# Effect of ATR inhibition on the proteome of Torin-treated human cultured cells (FAM134C experiment) [1-237 of 711]

Human cultured cells from a FAM134C ER-phagy experiment received the mTOR inhibitor Torin, either with or without VE-822 (berzosertib), an inhibitor of the DNA-damage checkpoint kinase ATR. ATR was identified in a screen as a kinase downstream of mTOR that strongly affects ER-phagy flux.

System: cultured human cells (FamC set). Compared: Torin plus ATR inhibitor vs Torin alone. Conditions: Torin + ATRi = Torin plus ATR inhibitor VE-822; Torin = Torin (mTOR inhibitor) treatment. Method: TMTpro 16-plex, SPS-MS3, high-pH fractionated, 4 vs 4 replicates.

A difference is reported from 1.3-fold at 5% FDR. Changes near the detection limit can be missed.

Of 8238 proteins compared, 562 were higher and 149 lower in “Torin + ATRi” than in “Torin”.

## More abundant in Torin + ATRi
GABARAPL2 Gamma-aminobutyric acid receptor-associated protein-like 2 [P60520] | 8.8×, 4/4 agree
IFNGR1 Interferon gamma receptor 1 [P15260] | 8.8×, 4/4 agree
MAP1LC3B Microtubule-associated protein 1 light chain 3 beta [Q9GZQ8] | 7.6×, 4/4 agree
GABARAP Gamma-aminobutyric acid receptor-associated protein [O95166] | 6.9×, 4/4 agree
NDFIP1 NEDD4 family-interacting protein 1 [Q9BT67] | 6.9×, 4/4 agree
TMEM59 Transmembrane protein 59 [Q9BXS4] | 6×, 4/4 agree
SLAMF7 SLAM family member 7 [Q9NQ25] | 5.4×, 4/4 agree
LAPTM4A Lysosomal-associated transmembrane protein 4A [Q15012] | 5.4×, 4/4 agree
GINM1 Glycoprotein integral membrane protein 1 [Q9NU53] | 5×, 4/4 agree
NCOA4 Nuclear receptor coactivator 4 [Q13772] | 4.4×, 4/4 agree
NRSN2 Neurensin-2 [Q9GZP1] | 4.3×, 4/4 agree
TNFSF9 Tumor necrosis factor ligand superfamily member 9 [P41273] | 4.2×, 4/4 agree
ZNF114 Zinc finger protein 114 [Q8NC26] | 4.2×, 4/4 agree
CLEC2B C-type lectin domain family 2 member B [Q92478] | 3.9×, 4/4 agree
SYT11 Synaptotagmin-11 [Q9BT88] | 3.7×, 4/4 agree
ITM2B Integral membrane protein 2B [Q9Y287] | 3.6×, 4/4 agree
PLEKHB2 Pleckstrin homology domain-containing family B member 2 [Q96CS7] | 3.4×, 4/4 agree
RNF149 E3 ubiquitin-protein ligase RNF149 [Q8NC42] | 3.3×, 4/4 agree
SP140 Nuclear body protein SP140 [Q13342] | 3×, 4/4 agree
PMEPA1 Protein TMEPAI [Q969W9] | 3×, 4/4 agree
UGCG Ceramide glucosyltransferase [Q16739] | 3×, 4/4 agree
NID1 Nidogen-1 [P14543] | 2.9×, 4/4 agree
HMOX1 Heme oxygenase 1 [P09601] | 2.9×, 4/4 agree
SDCBP Syntenin-1 [O00560] | 2.9×, 4/4 agree
VGF Neurosecretory protein VGF [O15240] | 2.9×, 4/4 agree
TAX1BP1 Tax1-binding protein 1 [Q86VP1] | 2.8×, 4/4 agree
PSAP Prosaposin [P07602] | 2.8×, 4/4 agree
SLC30A3 Probable proton-coupled zinc antiporter SLC30A3 [Q99726] | 2.8×, 4/4 agree
ITM2C Integral membrane protein 2C [Q9NQX7] | 2.8×, 4/4 agree
CCPG1 Cell cycle progression protein 1 [Q9ULG6] | 2.8×, 4/4 agree
TMEM248 Transmembrane protein 248 [Q9NWD8] | 2.8×, 4/4 agree
SQSTM1 Sequestosome-1 [Q13501] | 2.8×, 4/4 agree
TNFRSF10B Tumor necrosis factor receptor superfamily member 10B [O14763] | 2.7×, 4/4 agree
VOPP1 WW domain binding protein VOPP1 [Q96AW1] | 2.7×, 4/4 agree
GULP1 PTB domain-containing engulfment adapter protein 1 [Q9UBP9] | 2.7×, 4/4 agree
HMGCR 3-hydroxy-3-methylglutaryl-coenzyme A reductase [P04035] | 2.6×, 4/4 agree
MFGE8 Lactadherin [Q08431] | 2.6×, 4/4 agree
NBR1 Next to BRCA1 gene 1 protein [Q14596] | 2.6×, 4/4 agree
MFAP3 Microfibril-associated glycoprotein 3 [P55082] | 2.6×, 4/4 agree
FTH1 Ferritin heavy chain [P02794] | 2.5×, 4/4 agree
FTL Ferritin light chain [P02792] | 2.5×, 4/4 agree
APLP2 Amyloid beta precursor like protein 2 [Q06481] | 2.5×, 4/4 agree
GRN Progranulin [P28799] | 2.5×, 4/4 agree
ERO1B ERO1-like protein beta [Q86YB8] | 2.4×, 4/4 agree
TSPAN3 Tetraspanin-3 [O60637] | 2.3×, 4/4 agree
APP Amyloid-beta precursor protein [P05067] | 2.3×, 4/4 agree
SLC4A2 Anion exchange protein 2 [P04920] | 2.3×, 4/4 agree
LRP12 Low-density lipoprotein receptor-related protein 12 [Q9Y561] | 2.3×, 4/4 agree
SLC38A2 Sodium-coupled neutral amino acid symporter 2 [Q96QD8] | 2.2×, 4/4 agree
IL6ST Interleukin-6 receptor subunit beta [P40189] | 2.2×, 4/4 agree
CEBPB CCAAT/enhancer-binding protein beta [P17676] | 2.2×, 4/4 agree
CLSTN3 Calsyntenin-3 [Q9BQT9] | 2.2×, 4/4 agree
MTMR4 Phosphatidylinositol-3,5-bisphosphate 3-phosphatase MTMR4 [Q9NYA4] | 2.1×, 4/4 agree
TMEM185B Transmembrane protein 185B [Q9H7F4] | 2.1×, 4/4 agree
EDEM1 ER degradation-enhancing alpha-mannosidase-like protein 1 [Q92611] | 2.1×, 4/4 agree
LTBR Tumor necrosis factor receptor superfamily member 3 [P36941] | 2.1×, 4/4 agree
SLC2A3 Solute carrier family 2, facilitated glucose transporter member 3 [P11169] | 2.1×, 4/4 agree
LRP10 Low-density lipoprotein receptor-related protein 10 [Q7Z4F1] | 2.1×, 4/4 agree
TNFRSF1A Tumor necrosis factor receptor superfamily member 1A [P19438] | 2.1×, 4/4 agree
TPP1 Tripeptidyl-peptidase 1 [O14773] | 2.1×, 4/4 agree
PCDHGC3 Protocadherin gamma-C3 [Q9UN70] | 2.1×, 4/4 agree
FDFT1 Squalene synthase [P37268] | 2.1×, 4/4 agree
SLC20A1 Sodium-dependent phosphate transporter 1 [Q8WUM9] | 2.1×, 4/4 agree
DHCR24 Delta(24)-sterol reductase [Q15392] | 2×, 4/4 agree
SLC6A6 Sodium- and chloride-dependent taurine transporter [P31641] | 2×, 4/4 agree
FIBCD1 Fibrinogen C domain-containing protein 1 [Q8N539] | 2×, 4/4 agree
LGALS8 Galectin-8 [O00214] | 2×, 4/4 agree
RAB29 Ras-related protein Rab-7L1 [O14966] | 2×, 4/4 agree
ACVR2A Activin receptor type-2A [P27037] | 2×, 4/4 agree
IL7R Interleukin-7 receptor subunit alpha [P16871] | 2×, 4/4 agree
CLN3 Battenin [Q13286] | 2×, 4/4 agree
SERINC1 Serine incorporator 1 [Q9NRX5] | 2×, 4/4 agree
SLC43A2 Large neutral amino acids transporter small subunit 4 [Q8N370] | 2×, 4/4 agree
CD63 CD63 antigen [P08962] | 2×, 4/4 agree
GPRC5C G-protein coupled receptor family C group 5 member C [Q9NQ84] | 2×, 4/4 agree
ANTXR2 Anthrax toxin receptor 2 [P58335] | 2×, 4/4 agree
TTN Titin [Q8WZ42] | 1.9×, 4/4 agree
RESF1 Retroelement silencing factor 1 [Q9HCM1] | 1.9×, 4/4 agree
FLCN Folliculin [Q8NFG4] | 1.9×, 4/4 agree
SPG21 Maspardin [Q9NZD8] | 1.9×, 4/4 agree
TPBG Trophoblast glycoprotein [Q13641] | 1.9×, 4/4 agree
ESM1 Endothelial cell-specific molecule 1 [Q9NQ30] | 1.9×, 4/4 agree
FBRS Probable fibrosin-1 [Q9HAH7] | 1.9×, 4/4 agree
PLEKHM1 Pleckstrin homology domain-containing family M member 1 [Q9Y4G2] | 1.9×, 4/4 agree
GJC1 Gap junction gamma-1 protein [P36383] | 1.9×, 4/4 agree
STIM2 Stromal interaction molecule 2 [Q9P246] | 1.9×, 4/4 agree
SLC6A8 Sodium- and chloride-dependent creatine transporter 1 [P48029] | 1.9×, 4/4 agree
ACSL5 Long-chain-fatty-acid--CoA ligase 5 [Q9ULC5] | 1.9×, 4/4 agree
RAB7A Ras-related protein Rab-7a [P51149] | 1.9×, 4/4 agree
SQLE Squalene monooxygenase [Q14534] | 1.9×, 4/4 agree
EDIL3 EGF-like repeat and discoidin I-like domain-containing protein 3 [O43854] | 1.9×, 4/4 agree
RNF145 RING finger protein 145 [Q96MT1] | 1.9×, 4/4 agree
ARHGAP28 Rho GTPase-activating protein 28 [Q9P2N2] | 1.9×, 4/4 agree
EPG5 Ectopic P granules protein 5 homolog [Q9HCE0] | 1.8×, 4/4 agree
TNFRSF12A Tumor necrosis factor receptor superfamily member 12A [Q9NP84] | 1.8×, 4/4 agree
MMP15 Matrix metalloproteinase-15 [P51511] | 1.8×, 4/4 agree
HLA-E HLA class I histocompatibility antigen, alpha chain E [P13747] | 1.8×, 4/4 agree
ABCD4 Lysosomal cobalamin transporter ABCD4 [O14678] | 1.8×, 4/4 agree
TMC6 Transmembrane channel-like protein 6 [Q7Z403] | 1.8×, 4/4 agree
SCD Stearoyl-CoA desaturase [O00767] | 1.8×, 4/4 agree
GNPTG N-acetylglucosamine-1-phosphotransferase subunit gamma [Q9UJJ9] | 1.8×, 4/4 agree
POR NADPH--cytochrome P450 reductase [P16435] | 1.8×, 4/4 agree
SEC14L1 SEC14-like protein 1 [Q92503] | 1.8×, 4/4 agree
ANKRD1 Ankyrin repeat domain-containing protein 1 [Q15327] | 1.8×, 4/4 agree
INSR Insulin receptor [P06213] | 1.8×, 4/4 agree
CERS4 Ceramide synthase 4 [Q9HA82] | 1.8×, 4/4 agree
GEM GTP-binding protein GEM [P55040] | 1.8×, 4/4 agree
TRIML2 Probable E3 ubiquitin-protein ligase TRIML2 [Q8N7C3] | 1.8×, 4/4 agree
SLC35A5 UDP-sugar transporter protein SLC35A5 [Q9BS91] | 1.8×, 4/4 agree
HRH1 Histamine H1 receptor [P35367] | 1.8×, 4/4 agree
ERN1 Serine/threonine-protein kinase/endoribonuclease IRE1 [O75460] | 1.8×, 4/4 agree
SERINC3 Serine incorporator 3 [Q13530] | 1.8×, 4/4 agree
RB1CC1 RB1-inducible coiled-coil protein 1 [Q8TDY2] | 1.8×, 4/4 agree
IFITM3 Interferon-induced transmembrane protein 3 [Q01628] | 1.8×, 4/4 agree
TMEM106B Transmembrane protein 106B [Q9NUM4] | 1.8×, 4/4 agree
MDK Midkine [P21741] | 1.7×, 4/4 agree
ARL6IP1 ADP-ribosylation factor-like protein 6-interacting protein 1 [Q15041] | 1.7×, 4/4 agree
TTYH2 Protein tweety homolog 2 [Q9BSA4] | 1.7×, 4/4 agree
PPP3CC Serine/threonine-protein phosphatase 2B catalytic subunit gamma isoform [P48454] | 1.7×, 4/4 agree

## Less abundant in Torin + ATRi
CDC42EP3 Cdc42 effector protein 3 [Q9UKI2] | 2.2×, 4/4 agree
EFEMP1 EGF-containing fibulin-like extracellular matrix protein 1 [Q12805] | 2×, 4/4 agree
CAVIN2 Caveolae-associated protein 2 [O95810] | 2×, 4/4 agree
NEDD9 Enhancer of filamentation 1 [Q14511] | 1.8×, 4/4 agree
ID1 DNA-binding protein inhibitor ID-1 [P41134] | 1.8×, 4/4 agree
TGFB2 Transforming growth factor beta-2 proprotein [P61812] | 1.8×, 4/4 agree
ERBIN Erbin [Q96RT1] | 1.8×, 4/4 agree
NBEA Neurobeachin [Q8NFP9] | 1.7×, 4/4 agree
ECE1 Endothelin-converting enzyme 1 [P42892] | 1.7×, 4/4 agree
MT1E Metallothionein-1E [P04732] | 1.7×, 4/4 agree
RRM2 Ribonucleoside-diphosphate reductase subunit M2 [P31350] | 1.7×, 4/4 agree
SPTBN4 Spectrin beta chain, non-erythrocytic 4 [Q9H254] | 1.7×, 4/4 agree
ASF1B Histone chaperone ASF1B [Q9NVP2] | 1.6×, 4/4 agree
WRN Bifunctional 3'-5' exonuclease/ATP-dependent helicase WRN [Q14191] | 1.6×, 4/4 agree
CLDN1 Claudin-1 [O95832] | 1.6×, 4/4 agree
SIVA1 Apoptosis regulatory protein Siva [O15304] | 1.6×, 4/4 agree
MYO10 Unconventional myosin-X [Q9HD67] | 1.6×, 4/4 agree
TUFT1 Tuftelin [Q9NNX1] | 1.6×, 4/4 agree
PNMA2 Paraneoplastic antigen Ma2 [Q9UL42] | 1.6×, 4/4 agree
NTM Neurotrimin [Q9P121] | 1.6×, 4/4 agree
MRC2 C-type mannose receptor 2 [Q9UBG0] | 1.6×, 4/4 agree
THBS1 Thrombospondin-1 [P07996] | 1.6×, 4/4 agree
CPA4 Carboxypeptidase A4 [Q9UI42] | 1.6×, 4/4 agree
TGFBI Transforming growth factor-beta-induced protein ig-h3 [Q15582] | 1.6×, 4/4 agree
RUSC1 AP-4 complex accessory subunit RUSC1 [Q9BVN2] | 1.6×, 4/4 agree
STMN3 Stathmin-3 [Q9NZ72] | 1.6×, 4/4 agree
TCEA2 Transcription elongation factor A protein 2 [Q15560] | 1.6×, 4/4 agree
DHFR Dihydrofolate reductase [P00374] | 1.5×, 4/4 agree
TENM2 Teneurin-2 [Q9NT68] | 1.5×, 4/4 agree
NUAK1 NUAK family SNF1-like kinase 1 [O60285] | 1.5×, 4/4 agree
TSEN15 tRNA-splicing endonuclease subunit Sen15 [Q8WW01] | 1.5×, 4/4 agree
JDP2 Jun dimerization protein 2 [Q8WYK2] | 1.5×, 4/4 agree
CREB5 Cyclic AMP-responsive element-binding protein 5 [Q02930] | 1.5×, 4/4 agree
AOX1 Aldehyde oxidase [Q06278] | 1.5×, 4/4 agree
DCBLD1 Discoidin, CUB and LCCL domain-containing protein 1 [Q8N8Z6] | 1.5×, 4/4 agree
SYTL3 Synaptotagmin-like protein 3 [Q4VX76] | 1.5×, 4/4 agree
CCNE1 G1/S-specific cyclin-E1 [P24864] | 1.5×, 4/4 agree
RIMS4 Regulating synaptic membrane exocytosis protein 4 [Q9H426] | 1.5×, 4/4 agree
GSTM4 Glutathione S-transferase Mu 4 [Q03013] | 1.5×, 4/4 agree
CCDC85B Coiled-coil domain-containing protein 85B [Q15834] | 1.5×, 4/4 agree
SKP2 S-phase kinase-associated protein 2 [Q13309] | 1.5×, 4/4 agree
MSLN Mesothelin [Q13421] | 1.5×, 4/4 agree
RAD54B DNA repair and recombination protein RAD54B [Q9Y620] | 1.5×, 4/4 agree
SUFU Suppressor of fused homolog [Q9UMX1] | 1.5×, 4/4 agree
ITGA6 Integrin alpha-6 [P23229] | 1.5×, 4/4 agree
WDR76 WD repeat-containing protein 76 [Q9H967] | 1.4×, 4/4 agree
ARHGAP29 Rho GTPase-activating protein 29 [Q52LW3] | 1.4×, 4/4 agree
FANCF Fanconi anemia group F protein [Q9NPI8] | 1.4×, 4/4 agree
SEMA7A Semaphorin-7A [O75326] | 1.4×, 4/4 agree
UBE2E1 Ubiquitin-conjugating enzyme E2 E1 [P51965] | 1.4×, 4/4 agree
SLC12A5 Solute carrier family 12 member 5 [Q9H2X9] | 1.4×, 4/4 agree
NEGR1 Neuronal growth regulator 1 [Q7Z3B1] | 1.4×, 4/4 agree
UBE2L6 Ubiquitin/ISG15-conjugating enzyme E2 L6 [O14933] | 1.4×, 4/4 agree
TK1 Thymidine kinase, cytosolic [P04183] | 1.4×, 4/4 agree
PALLD Palladin [Q8WX93] | 1.4×, 4/4 agree
BRIP1 Fanconi anemia group J protein [Q9BX63] | 1.4×, 4/4 agree
DPYD Dihydropyrimidine dehydrogenase [NADP(+)] [Q12882] | 1.4×, 4/4 agree
TXNIP Thioredoxin-interacting protein [Q9H3M7] | 1.4×, 4/4 agree
UHRF1 E3 ubiquitin-protein ligase UHRF1 [Q96T88] | 1.4×, 4/4 agree
LTBP2 Latent-transforming growth factor beta-binding protein 2 [Q14767] | 1.4×, 4/4 agree
TYMS Thymidylate synthase [P04818] | 1.4×, 4/4 agree
MELK Maternal embryonic leucine zipper kinase [Q14680] | 1.4×, 4/4 agree
XAGE2 X antigen family member 2 [Q96GT9] | 1.4×, 4/4 agree
PALS1 Protein PALS1 [Q8N3R9] | 1.4×, 4/4 agree
ARHGDIB Rho GDP-dissociation inhibitor 2 [P52566] | 1.4×, 4/4 agree
PDLIM1 PDZ and LIM domain protein 1 [O00151] | 1.4×, 4/4 agree
SNX7 Sorting nexin-7 [Q9UNH6] | 1.4×, 4/4 agree
CDC6 Cell division control protein 6 homolog [Q99741] | 1.4×, 4/4 agree
ZNF699 Zinc finger protein 699 [Q32M78] | 1.4×, 4/4 agree
UNG Uracil-DNA glycosylase [P13051] | 1.4×, 4/4 agree
CCDC8 Coiled-coil domain-containing protein 8 [Q9H0W5] | 1.4×, 4/4 agree
ADAMTS12 A disintegrin and metalloproteinase with thrombospondin motifs 12 [P58397] | 1.4×, 4/4 agree
SYCE1 Synaptonemal complex central element protein 1 [Q8N0S2] | 1.4×, 4/4 agree
TCF12 Transcription factor 12 [Q99081] | 1.4×, 4/4 agree
GLI2 Zinc finger protein GLI2 [P10070] | 1.4×, 4/4 agree
ANOS1 Anosmin-1 [P23352] | 1.4×, 4/4 agree
CDH13 Cadherin-13 [P55290] | 1.4×, 4/4 agree
MT1X Metallothionein-1X [P80297] | 1.4×, 4/4 agree
RPS6KA4 Ribosomal protein S6 kinase alpha-4 [O75676] | 1.4×, 4/4 agree
C1orf198 Uncharacterized protein C1orf198 [Q9H425] | 1.4×, 4/4 agree
TPM2 Tropomyosin beta chain [P07951] | 1.4×, 4/4 agree
ANXA8L1 Annexin A8-like protein 1 [Q5VT79] | 1.4×, 4/4 agree
DYNC2I2 Cytoplasmic dynein 2 intermediate chain 2 [Q96EX3] | 1.4×, 4/4 agree
ZBTB8OS Protein archease [Q8IWT0] | 1.4×, 4/4 agree
DAB2 Disabled homolog 2 [P98082] | 1.4×, 4/4 agree
HLTF Helicase-like transcription factor [Q14527] | 1.4×, 4/4 agree
RAD51AP1 RAD51-associated protein 1 [Q96B01] | 1.4×, 4/4 agree
KLHL42 Kelch-like protein 42 [Q9P2K6] | 1.4×, 4/4 agree
ARL6IP6 ADP-ribosylation factor-like protein 6-interacting protein 6 [Q8N6S5] | 1.4×, 4/4 agree
POLR2D DNA-directed RNA polymerase II subunit RPB4 [O15514] | 1.4×, 4/4 agree
CSDC2 Cold shock domain-containing protein C2 [Q9Y534] | 1.4×, 4/4 agree
ZWINT Outer kinetochore KNL1 complex subunit ZWINT [O95229] | 1.4×, 4/4 agree
DNAJC30 DnaJ homolog subfamily C member 30, mitochondrial [Q96LL9] | 1.4×, 4/4 agree
DVL3 Segment polarity protein dishevelled homolog DVL-3 [Q92997] | 1.4×, 4/4 agree
DIAPH3 Protein diaphanous homolog 3 [Q9NSV4] | 1.4×, 4/4 agree
SAPCD2 Suppressor APC domain-containing protein 2 [Q86UD0] | 1.4×, 4/4 agree
FSTL1 Follistatin-related protein 1 [Q12841] | 1.4×, 4/4 agree
CDK14 Cyclin-dependent kinase 14 [O94921] | 1.4×, 4/4 agree
LRP8 Low-density lipoprotein receptor-related protein 8 [Q14114] | 1.4×, 4/4 agree
PCBP4 Poly(rC)-binding protein 4 [P57723] | 1.4×, 4/4 agree
EHD2 EH domain-containing protein 2 [Q9NZN4] | 1.4×, 4/4 agree
ASF1A Histone chaperone ASF1A [Q9Y294] | 1.4×, 4/4 agree
FCHSD2 F-BAR and double SH3 domains protein 2 [O94868] | 1.4×, 4/4 agree
DUT Deoxyuridine 5'-triphosphate nucleotidohydrolase, mitochondrial [P33316] | 1.3×, 4/4 agree
DNA2 DNA replication ATP-dependent helicase/nuclease DNA2 [P51530] | 1.3×, 4/4 agree
HEG1 Protein HEG homolog 1 [Q9ULI3] | 1.3×, 4/4 agree
MRAS Ras-related protein M-Ras [O14807] | 1.3×, 4/4 agree
RAPGEF2 Rap guanine nucleotide exchange factor 2 [Q9Y4G8] | 1.3×, 4/4 agree
POLR2F DNA-directed RNA polymerases I, II, and III subunit RPABC2 [P61218] | 1.3×, 4/4 agree
FGF1 Fibroblast growth factor 1 [P05230] | 1.3×, 4/4 agree
CTF1 Cardiotrophin-1 [Q16619] | 1.3×, 4/4 agree
TNS3 Tensin-3 [Q68CZ2] | 1.3×, 4/4 agree
LIMD2 LIM domain-containing protein 2 [Q9BT23] | 1.3×, 4/4 agree
NF2 Merlin [P35240] | 1.3×, 4/4 agree
GSTA4 Glutathione S-transferase A4 [O15217] | 1.3×, 4/4 agree
PSMC3IP Homologous-pairing protein 2 homolog [Q9P2W1] | 1.3×, 4/4 agree
HMCES Abasic site processing protein HMCES [Q96FZ2] | 1.3×, 4/4 agree
SPARC SPARC [P09486] | 1.3×, 4/4 agree

Among the largest increases are ATG8-family proteins (LC3B, GABARAP, GABARAPL2), receptors such as NCOA4 and TAX1BP1, and lysosome-associated proteins such as LAPTM4A and prosaposin. This pattern is consistent with impaired autophagic and lysosomal degradation. Among the proteins that fall are replication-associated proteins such as RRM2, ASF1B and WRN.